# Plasmodium falciparum BRCT domain-containing protein (PF3D7_1322300)

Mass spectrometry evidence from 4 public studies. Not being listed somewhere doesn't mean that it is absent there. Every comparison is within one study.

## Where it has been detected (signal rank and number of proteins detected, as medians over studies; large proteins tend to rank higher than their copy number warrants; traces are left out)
* stage V gametocytes  #1100 of 2300 (1 study)
* gametocytes  #2100 of 4300 (1 study)
* cultured cells  #2200 of 4200 (1 study)
* asexual blood stage (Plasmodium falciparum with Homo sapiens)  #4100 of 5900 (1 study)

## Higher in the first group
* GD1 knockout vs wild type, day 5 — Plasmodium falciparum gametocytes in cultured human red blood cells — 1.6× (n=5)

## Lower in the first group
* GID1 knockout vs wild type — Plasmodium falciparum parasites in cultured human red blood cells, whole cell lysate — 2.1× (n=5)
* GID2 knockout vs wild type — Plasmodium falciparum parasites in cultured human red blood cells, whole cell lysate — 2.3× (n=5)
* DPL deletion vs wild type, day 6 — Plasmodium falciparum IGP2 gametocytes in cultured human red blood cells — 1.9× (n=4)
* DPL deletion vs wild type, day 9 — Plasmodium falciparum IGP2 gametocytes in cultured human red blood cells — 4× (n=4)
* DPL deletion vs wild type, day 12 — Plasmodium falciparum IGP2 gametocytes in cultured human red blood cells — 6.5× (n=4)

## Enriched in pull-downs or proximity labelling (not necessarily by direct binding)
* BDP2-HA pull-down vs control beads — anti-HA pull-downs from nuclear extract of mixed-stage asexual Plasmodium falciparum 3D7 parasites — 6.2× (n=4)